Title: LOC528040 – Complement C3 in Bos taurus

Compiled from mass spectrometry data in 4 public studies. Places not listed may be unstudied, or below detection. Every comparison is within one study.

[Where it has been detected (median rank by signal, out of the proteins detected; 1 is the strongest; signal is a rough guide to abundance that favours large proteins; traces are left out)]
* blood plasma  #110 of 220 (2 studies, 95 to 120)
* submandibular gland  #1400 of 3100 (1 study)
* testis  #2600 of 4400 (1 study)